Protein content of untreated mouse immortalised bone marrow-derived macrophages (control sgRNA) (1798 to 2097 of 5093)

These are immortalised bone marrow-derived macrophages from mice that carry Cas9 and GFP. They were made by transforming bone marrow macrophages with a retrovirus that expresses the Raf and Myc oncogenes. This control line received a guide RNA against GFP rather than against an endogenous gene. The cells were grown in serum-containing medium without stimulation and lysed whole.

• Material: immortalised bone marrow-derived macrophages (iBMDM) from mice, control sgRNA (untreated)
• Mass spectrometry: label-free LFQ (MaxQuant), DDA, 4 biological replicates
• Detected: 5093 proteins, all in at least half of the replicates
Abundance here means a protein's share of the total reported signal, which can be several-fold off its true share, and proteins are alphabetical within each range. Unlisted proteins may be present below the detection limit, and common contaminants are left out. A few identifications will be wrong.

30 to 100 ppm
• Aaas – Aladin [P58742]
• Abcb1b/Abcb1a – ATP-dependent translocase ABCB1 [P06795]
• Abcb7 – Iron-sulfur clusters transporter ABCB7, mitochondrial [Q61102]
• Abhd14b – Putative protein-lysine deacylase ABHD14B [Q8VCR7]
• Abi1 – Abl interactor 1 [Q8CBW3]
• Abr – Active breakpoint cluster region-related protein [Q5SSL4]
• Acaca – Acetyl-CoA carboxylase 1 [Q5SWU9]
• Aco1 – Cytoplasmic aconitate hydratase [P28271]
• Acot8 – Acyl-coenzyme A thioesterase 8 [P58137]
• Actl6a – Actin-like protein 6A [Q9Z2N8]
• Adam15 – Disintegrin and metalloproteinase domain-containing protein 15 [O88839]
• Adar – Double-stranded RNA-specific adenosine deaminase [Q99MU3]
• Adk – Adenosine kinase [P55264]
• Aen – Apoptosis-enhancing nuclease [Q9CZI9]
• Afg2a – ATPase family gene 2 protein homolog A [Q3UMC0]
• Ahcyl1 – S-adenosylhomocysteine hydrolase-like protein 1 [Q80SW1]
• Ankle2 – Ankyrin repeat and LEM domain-containing protein 2 [Q6P1H6]
• Ankrd52 – Serine/threonine-protein phosphatase 6 regulatory ankyrin repeat subunit C [Q8BTI7]
• Ap2a1 – AP-2 complex subunit alpha-1 [P17426]
• Ap2b1 – AP-2 complex subunit beta [Q9DBG3]
• Api5 – Apoptosis inhibitor 5 [O35841]
• Arfgap2 – ADP-ribosylation factor GTPase-activating protein 2 [Q99K28]
• Arglu1 – Arginine and glutamate-rich protein 1 [Q3UL36]
• Arhgap6 – Rho GTPase-activating protein 6 [O54834]
• Arhgef6 – Rho guanine nucleotide exchange factor 6 [Q8K4I3]
• Atp2a2 – Sarcoplasmic/endoplasmic reticulum calcium ATPase 2 [O55143]
• Atp2b1 – Plasma membrane calcium-transporting ATPase 1 [G5E829]
• Atp5mc2/Atp5mc1/Atp5mc3 – ATP synthase F(0) complex subunit C2, mitochondrial [P56383]
• Atp6v0a1 – V-type proton ATPase 116 kDa subunit a 1 [Q9Z1G4]
• Bcas2 – Pre-mRNA-splicing factor SPF27 [Q9D287]
• Bphl – Serine hydrolase BPHL [Q8R164]
• Capn1 – Calpain-1 catalytic subunit [O35350]
• Casp6 – Caspase-6 [O08738]
• Cast – Calpastatin [P51125]
• Ccar1 – Cell division cycle and apoptosis regulator protein 1 [Q8CH18]
• Ccdc93 – Coiled-coil domain-containing protein 93 [Q7TQK5]
• Cct6b – T-complex protein 1 subunit zeta-2 [Q61390]
• Cdk11b – Cyclin-dependent kinase 11B [P24788]
• Chmp1b1/Chmp1b2 – Charged multivesicular body protein 1B1 [Q99LU0]
• Clns1a – Methylosome subunit pICln [Q61189]
• Cltb – Clathrin light chain B [Q6IRU5]
• Cops3 – COP9 signalosome complex subunit 3 [O88543]
• Cops6 – COP9 signalosome complex subunit 6 [O88545]
• Coq5 – 2-methoxy-6-polyprenyl-1,4-benzoquinol methylase, mitochondrial [Q9CXI0]
• Cox6b1 – Cytochrome c oxidase subunit 6B1 [P56391]
• Cox6c – Cytochrome c oxidase subunit 6C [Q9CPQ1]
• Cpne1 – Copine-1 [Q8C166]
• Cpped1 – Serine/threonine-protein phosphatase CPPED1 [Q8BFS6]
• Cpsf3 – Cleavage and polyadenylation specificity factor subunit 3 [Q9QXK7]
• Cpt2 – Carnitine O-palmitoyltransferase 2, mitochondrial [P52825]
• Crkl – Crk-like protein [P47941]
• Cryzl1 – Quinone oxidoreductase-like protein 1 [Q921W4]
• Csnk1d/Csnk1e – Casein kinase I isoform delta [Q9DC28]
• Cyba – Cytochrome b-245 light chain [Q61462]
• Cybc1 – Cytochrome b-245 chaperone 1 [Q3TYS2]
• Dbt – Lipoamide acyltransferase component of branched-chain alpha-keto acid dehydrogenase complex, mitochondrial [P53395]
• Dcaf8 – DDB1- and CUL4-associated factor 8 [Q8N7N5]
• Dcakd – Dephospho-CoA kinase domain-containing protein [Q8BHC4]
• Dctn2 – Dynactin subunit 2 [Q99KJ8]
• Dcun1d1 – DCN1-like protein 1 [Q9QZ73]
• Ddx19a – ATP-dependent RNA helicase DDX19A [Q61655]
• Ddx31 – ATP-dependent DNA helicase DDX31 [Q6NZQ2]
• Derl1 – Derlin-1 [Q99J56]
• Dhodh – Dihydroorotate dehydrogenase (quinone), mitochondrial [O35435]
• Dhps – Deoxyhypusine synthase [Q3TXU5]
• Dhrs1 – Dehydrogenase/reductase SDR family member 1 [Q99L04]
• Dhx30 – ATP-dependent RNA helicase DHX30 [Q99PU8]
• Dimt1 – Dimethyladenosine transferase [Q9D0D4]
• Dock10 – Dedicator of cytokinesis protein 10 [Q8BZN6]
• Dock8 – Dedicator of cytokinesis protein 8 [Q8C147]
• Dpep2 – Dipeptidase 2 [Q8C255]
• Dusp12 – Dual specificity protein phosphatase 12 [Q9D0T2]
• Echs1 – Enoyl-CoA hydratase, mitochondrial [Q8BH95]
• Eea1 – Early endosome antigen 1 [Q8BL66]
• Eif1a – Eukaryotic translation initiation factor 1A [Q60872]
• Eipr1 – EARP and GARP complex-interacting protein 1 [Q8K0G5]
• Emc8 – ER membrane protein complex subunit 8 [O70378]
• Eml4 – Echinoderm microtubule-associated protein-like 4 [Q3UMY5]
• Eps15l1 – Epidermal growth factor receptor substrate 15-like 1 [Q60902]
• Esf1 – ESF1 homolog [Q3V1V3]
• Etfb – Electron transfer flavoprotein subunit beta [Q9DCW4]
• Etfdh – Electron transfer flavoprotein-ubiquinone oxidoreductase, mitochondrial [Q921G7]
• Ewsr1 – RNA-binding protein EWS [Q61545]
• Ezh2 – Histone-lysine N-methyltransferase EZH2 [Q61188]
• Fads1 – Acyl-CoA (8-3)-desaturase [Q920L1]
• Faf2 – FAS-associated factor 2 [Q3TDN2]
• Fam111a – Serine protease FAM111A [Q9D2L9]
• Fam114a2 – Protein FAM114A2 [Q8VE88]
• Fip1l1 – Pre-mRNA 3'-end-processing factor FIP1 [Q9D824]
• Foxp1 – Forkhead box protein P1 [P58462]
• Frmd8 – FERM domain-containing protein 8 [Q3UFK8]
• Gapvd1 – GTPase-activating protein and VPS9 domain-containing protein 1 [Q6PAR5]
• Gar1 – H/ACA ribonucleoprotein complex subunit 1 [Q9CY66]
• Gclm – Glutamate--cysteine ligase regulatory subunit [O09172]
• Gga1 – ADP-ribosylation factor-binding protein GGA1 [Q8R0H9]
• Gmpr2 – GMP reductase 2 [Q99L27]
• Gnb1 – Guanine nucleotide-binding protein G(I)/G(S)/G(T) subunit beta-1 [P62874]
• Gnl2 – Nucleolar GTP-binding protein 2 [Q99LH1]
• Golim4 – Golgi integral membrane protein 4 [Q8BXA1]
• Gsdmd – Gasdermin-D [Q9D8T2]
• Gsk3a – Glycogen synthase kinase-3 alpha [Q2NL51]
• Gsr – Glutathione reductase, mitochondrial [P47791]
• Gtf2f2 – General transcription factor IIF subunit 2 [Q8R0A0]
• Gtpbp4 – GTP-binding protein 4 [Q99ME9]
• Hdgfl2 – Hepatoma-derived growth factor-related protein 2 [Q3UMU9]
• Hectd1 – E3 ubiquitin-protein ligase HECTD1 [Q69ZR2]
• Herc4 – Probable E3 ubiquitin-protein ligase HERC4 [Q6PAV2]
• Hexa – Beta-hexosaminidase subunit alpha [P29416]
• Hk1 – Hexokinase-1 [P17710]
• Hsd17b4 – Peroxisomal multifunctional enzyme type 2 [P51660]
• Hspa14 – Heat shock 70 kDa protein 14 [Q99M31]
• Htatip2 – Protein HTATIP2 [Q9Z2G9]
• Ifi204 – Interferon-activable protein 204 [P0DOV2]
• Ilf3 – Interleukin enhancer-binding factor 3 [Q9Z1X4]
• Ints3 – Integrator complex subunit 3 [Q7TPD0]
• Irak4 – Interleukin-1 receptor-associated kinase 4 [Q8R4K2]
• Irf3 – Interferon regulatory factor 3 [P70671]
• Itga4 – Integrin alpha-4 [Q00651]
• Itga5 – Integrin alpha-5 [P11688]
• Jpt2 – Jupiter microtubule associated homolog 2 [Q6PGH2]
• Kcmf1 – E3 ubiquitin-protein ligase KCMF1 [Q80UY2]
• Kcnab2 – Voltage-gated potassium channel subunit beta-2 [P62482]
• Kgd4 – Alpha-ketoglutarate dehydrogenase component 4 [Q9CQX8]
• Klhdc4 – Kelch domain-containing protein 4 [Q921I2]
• Lacc1 – Purine nucleoside phosphorylase LACC1 [Q8BZT9]
• Lactb2 – Endoribonuclease LACTB2 [Q99KR3]
• Larp4b – La-related protein 4B [Q6A0A2]
• Larp7 – La-related protein 7 [Q05CL8]
• Las1l – Ribosomal biogenesis protein LAS1L [A2BE28]
• Lrch4 – Leucine-rich repeat and calponin homology domain-containing protein 4 [Q921G6]
• Lrrfip2 – Leucine-rich repeat flightless-interacting protein 2 [Q91WK0]
• Lsg1 – Large subunit GTPase 1 homolog [Q3UM18]
• Luc7l3 – Luc7-like protein 3 [Q5SUF2]
• Mccc1 – Methylcrotonoyl-CoA carboxylase subunit alpha, mitochondrial [Q99MR8]
• Mcu – Calcium uniporter protein, mitochondrial [Q3UMR5]
• Mettl14 – N(6)-adenosine-methyltransferase non-catalytic subunit METTL14 [Q3UIK4]
• Mettl16 – RNA N(6)-adenosine-methyltransferase METTL16 [Q9CQG2]
• Mettl26 – Methyltransferase-like 26 [Q9DCS2]
• Mob4 – MOB-like protein phocein [Q6PEB6]
• Mre11 – Double-strand break repair protein MRE11 [Q61216]
• Mrpl22 – Large ribosomal subunit protein uL22m [Q8BU88]
• Mrpl33 – Large ribosomal subunit protein bL33m [Q9CQP0]
• Mrpl39 – Large ribosomal subunit protein mL39 [Q9JKF7]
• Mrpl45 – Large ribosomal subunit protein mL45 [Q9D0Q7]
• Mrpl47 – Large ribosomal subunit protein uL29m [Q8K2Y7]
• Mrps12 – Small ribosomal subunit protein uS12m [O35680]
• Mrps17 – Small ribosomal subunit protein uS17m [Q9CQE3]
• Mrps18a – Large ribosomal subunit protein mL66 [Q99N85]
• Msh2 – DNA mismatch repair protein Msh2 [P43247]
• Msto1 – Protein misato homolog 1 [Q2YDW2]
• Mta1 – Metastasis-associated protein MTA1 [Q8K4B0]
• Myo18a – Unconventional myosin-XVIIIa [Q9JMH9]
• Naa20 – N-alpha-acetyltransferase 20 [P61600]
• Naa25 – N-alpha-acetyltransferase 25, NatB auxiliary subunit [Q8BWZ3]
• Nap1l4 – Nucleosome assembly protein 1-like 4 [Q78ZA7]
• Ncaph – Condensin complex subunit 2 [Q8C156]
• Ndufaf2 – NADH dehydrogenase [ubiquinone] 1 alpha subcomplex assembly factor 2 [Q59J78]
• Nfam1 – NFAT activation molecule 1 [Q8R4V1]
• Nfatc2 – Nuclear factor of activated T-cells, cytoplasmic 2 [Q60591]
• Nfkbib – NF-kappa-B inhibitor beta [Q60778]
• Nfu1 – NFU1 iron-sulfur cluster scaffold homolog, mitochondrial [Q9QZ23]
• Nif3l1 – NIF3-like protein 1 [Q9EQ80]
• Nln – Neurolysin, mitochondrial [Q91YP2]
• Nmd3 – 60S ribosomal export protein NMD3 [Q99L48]
• Nmral1 – NmrA-like family domain-containing protein 1 [Q8K2T1]
• Npc2 – NPC intracellular cholesterol transporter 2 [Q9Z0J0]
• Npepps – Puromycin-sensitive aminopeptidase [Q11011]
• Npm3 – Nucleoplasmin-3 [Q9CPP0]
• Nqo2 – Ribosyldihydronicotinamide dehydrogenase [quinone] [Q9JI75]
• Nrdc – Nardilysin [Q8BHG1]
• Nsdhl – Sterol-4-alpha-carboxylate 3-dehydrogenase, decarboxylating [Q9R1J0]
• Nudt9 – ADP-ribose pyrophosphatase, mitochondrial [Q8BVU5]
• Nup160 – Nuclear pore complex protein Nup160 [Q9Z0W3]
• Nvl – Nuclear valosin-containing protein-like [Q9DBY8]
• Ociad1 – OCIA domain-containing protein 1 [Q9CRD0]
• Os9 – Protein OS-9 [Q8K2C7]
• Paip1 – Polyadenylate-binding protein-interacting protein 1 [Q8VE62]
• Pals2 – Protein PALS2 [Q9JLB0]
• Parvb – Beta-parvin [Q9ES46]
• Paxbp1 – PAX3- and PAX7-binding protein 1 [P58501]
• Pbk – Lymphokine-activated killer T-cell-originated protein kinase [Q9JJ78]
• Pcid2 – PCI domain-containing protein 2 [Q8BFV2]
• Pdcl3 – Phosducin-like protein 3 [Q8BVF2]
• Pea15 – Astrocytic phosphoprotein PEA-15 [Q62048]
• Pelo – Protein pelota homolog [Q80X73]
• Pfkl – ATP-dependent 6-phosphofructokinase, liver type [P12382]
• Picalm – Phosphatidylinositol-binding clathrin assembly protein [Q7M6Y3]
• Pik3cg – Phosphatidylinositol 4,5-bisphosphate 3-kinase catalytic subunit gamma isoform [Q9JHG7]
• Pkn1 – Serine/threonine-protein kinase N1 [P70268]
• Pml – Protein PML [Q60953]
• Pnpt1 – Polyribonucleotide nucleotidyltransferase 1, mitochondrial [Q8K1R3]
• Polr1c – DNA-directed RNA polymerases I and III subunit RPAC1 [P52432]
• Polr2a – DNA-directed RNA polymerase II subunit RPB1 [P08775]
• Polr2b – DNA-directed RNA polymerase II subunit RPB2 [Q8CFI7]
• Polr2g – DNA-directed RNA polymerase II subunit RPB7 [P62488]
• Polrmt – DNA-directed RNA polymerase, mitochondrial [Q8BKF1]
• Ppan – Suppressor of SWI4 1 homolog [Q91YU8]
• Ppip5k2 – Inositol hexakisphosphate and diphosphoinositol-pentakisphosphate kinase 2 [Q6ZQB6]
• Ppp1r7 – Protein phosphatase 1 regulatory subunit 7 [Q3UM45]
• Ppp3r1 – Calcineurin subunit B type 1 [Q63810]
• Prkacb – cAMP-dependent protein kinase catalytic subunit beta [P68181]
• Prmt1 – Protein arginine N-methyltransferase 1 [Q9JIF0]
• Prps2 – Ribose-phosphate pyrophosphokinase 2 [Q9CS42]
• Prpsap2 – Phosphoribosyl pyrophosphate synthase-associated protein 2 [Q8R574]
• Prune2 – Protein prune homolog 2 [Q52KR3]
• Psme3ip1 – PSME3-interacting protein [Q91WE2]
• Pter – N-acetyltaurine hydrolase [Q60866]
• Ptges2 – Prostaglandin E synthase 2 [Q8BWM0]
• Ptpn11 – Tyrosine-protein phosphatase non-receptor type 11 [P35235]
• Ptpn7 – Tyrosine-protein phosphatase non-receptor type 7 [Q8BUM3]
• Ptrh2 – Peptidyl-tRNA hydrolase 2, mitochondrial [Q8R2Y8]
• Pum1 – Pumilio homolog 1 [Q80U78]
• Pura – Transcriptional activator protein Pur-alpha [P42669]
• Qki – KH domain-containing RNA-binding protein QKI [Q9QYS9]
• Qtrt1 – Queuine tRNA-ribosyltransferase catalytic subunit 1 [Q9JMA2]
• Rab6a/Rab6b – Ras-related protein Rab-6A [P35279]
• Rabggta – Geranylgeranyl transferase type-2 subunit alpha [Q9JHK4]
• Rae1 – mRNA export factor [Q8C570]
• Rbm25 – RNA-binding protein 25 [B2RY56]
• Rcsd1 – CapZ-interacting protein [Q3UZA1]
• Rer1 – Protein RER1 [Q9CQU3]
• Rexo4 – RNA exonuclease 4 [Q6PAQ4]
• Rhbdf2 – Inactive rhomboid protein 2 [Q80WQ6]
• Rhof – Rho-related GTP-binding protein RhoF [Q8BYP3]
• Riox2 – Ribosomal oxygenase 2 [Q8CD15]
• Rpa1 – Replication protein A 70 kDa DNA-binding subunit [Q8VEE4]
• Rpa2 – Replication protein A 32 kDa subunit [Q62193]
• Rpia – Ribose-5-phosphate isomerase [P47968]
• Rpl35a – Large ribosomal subunit protein eL33 [O55142]
• Rpp25l – Ribonuclease P protein subunit p25-like protein [Q99JH1]
• Rrs1 – Ribosome biogenesis regulatory protein homolog [Q9CYH6]
• Sart3 – Spliceosome associated factor 3, U4/U6 recycling protein [Q9JLI8]
• Scp2 – Sterol carrier protein 2 [P32020]
• Scrib – Protein scribble homolog [Q80U72]
• Sdcbp – Syntenin-1 [O08992]
• Sec11a – Signal peptidase complex catalytic subunit SEC11A [Q9R0P6]
• Sec23b – Protein transport protein Sec23B [Q9D662]
• Septin7 – Septin-7 [O55131]
• Sf3a3 – Splicing factor 3A subunit 3 [Q9D554]
• Skap2 – Src kinase-associated phosphoprotein 2 [Q3UND0]
• Slc25a1 – Tricarboxylate transport protein, mitochondrial [Q8JZU2]
• Slc25a11 – Mitochondrial 2-oxoglutarate/malate carrier protein [Q9CR62]
• Slc39a14 – Metal cation symporter ZIP14 [Q75N73]
• Smarcd1 – SWI/SNF-related matrix-associated actin-dependent regulator of chromatin subfamily D member 1 [Q61466]
• Smpdl3a – Cyclic GMP-AMP phosphodiesterase SMPDL3A [P70158]
• Snx6 – Sorting nexin-6 [Q6P8X1]
• Sord – Sorbitol dehydrogenase [Q64442]
• Sp100 – Nuclear autoantigen Sp-100 [O35892]
• St14 – Suppressor of tumorigenicity 14 protein homolog [P56677]
• Stat6 – Signal transducer and transcription activator 6 [P52633]
• Stxbp2 – Syntaxin-binding protein 2 [Q64324]
• Sumo2 – Small ubiquitin-related modifier 2 [P61957]
• Taok3 – Serine/threonine-protein kinase TAO3 [Q8BYC6]
• Tars2 – Threonine--tRNA ligase, mitochondrial [Q3UQ84]
• Tbc1d15 – TBC1 domain family member 15 [Q9CXF4]
• Thoc5 – THO complex subunit 5 homolog [Q8BKT7]
• Tigar – Fructose-2,6-bisphosphatase TIGAR [Q8BZA9]
• Timeless – Protein timeless homolog [Q9R1X4]
• Timm10 – Mitochondrial import inner membrane translocase subunit Tim10 [P62073]
• Tmed9 – Transmembrane emp24 domain-containing protein 9 [Q99KF1]
• Top2b – DNA topoisomerase 2-beta [Q64511]
• Tpx2 – Targeting protein for Xklp2 [A2APB8]
• Trex1 – Three-prime repair exonuclease 1 [Q91XB0]
• Trim25 – E3 ubiquitin/ISG15 ligase TRIM25 [Q61510]
• Trmt5 – tRNA (guanine(37)-N(1))-methyltransferase [Q9D0C4]
• Ttc9c – Tetratricopeptide repeat protein 9C [Q810A3]
• Tuba4a – Tubulin alpha-4A chain [P68368]
• Tubb2b/Tubb2a – Tubulin beta-2B chain [Q9CWF2]
• Tut1 – Speckle targeted PIP5K1A-regulated poly(A) polymerase [Q8R3F9]
• Twf1 – Twinfilin-1 [Q91YR1]
• Txndc15 – Thioredoxin domain-containing protein 15 [Q6P6J9]
• Tyrobp – TYRO protein tyrosine kinase-binding protein [O54885]
• Ube2d2/Ube2d3 – Ubiquitin-conjugating enzyme E2 D2 [P62838]
• Ubr2 – E3 ubiquitin-protein ligase UBR2 [Q6WKZ8]
• Uchl3 – Ubiquitin carboxyl-terminal hydrolase isozyme L3 [Q9JKB1]
• Ufc1 – Ubiquitin-fold modifier-conjugating enzyme 1 [Q9CR09]
• Ufd1 – Ubiquitin recognition factor in ER-associated degradation protein 1 [P70362]
• Ufsp2 – Ufm1-specific protease 2 [Q99K23]
• Ugp2 – UTP--glucose-1-phosphate uridylyltransferase [Q91ZJ5]
• Usf1 – Upstream stimulatory factor 1 [Q61069]
• Uso1 – General vesicular transport factor p115 [Q9Z1Z0]
• Usp4 – Ubiquitin carboxyl-terminal hydrolase 4 [P35123]
• Utp11 – Probable U3 small nucleolar RNA-associated protein 11 [Q9CZJ1]
• Utp18 – U3 small nucleolar RNA-associated protein 18 homolog [Q5SSI6]
• Utp20 – Small subunit processome component 20 homolog [Q5XG71]
• Vbp1 – Prefoldin subunit 3 [P61759]
• Vps52 – Vacuolar protein sorting-associated protein 52 homolog [Q8C754]
• Vta1 – Vacuolar protein sorting-associated protein VTA1 homolog [Q9CR26]
• Wbp11 – WW domain-binding protein 11 [Q923D5]
• Wdr3 – WD repeat-containing protein 3 [Q8BHB4]
• Wdr73 – Integrator complex assembly factor WDR73 [Q9CWR1]
• Xpo5 – Exportin-5 [Q924C1]
• Yars2 – Tyrosine--tRNA ligase, mitochondrial [Q8BYL4]
• Ydjc – Carbohydrate deacetylase [Q14BV6]
• Yeats4 – YEATS domain-containing protein 4 [Q9CR11]
• Ykt6 – Synaptobrevin homolog YKT6 [Q9CQW1]
• Ywhaq – 14-3-3 protein theta [P68254]
• Zc3h14 – Zinc finger CCCH domain-containing protein 14 [Q8BJ05]
• Znf148 – Zinc finger protein 148 [Q61624]
• Zw10 – Centromere/kinetochore protein zw10 homolog [O54692]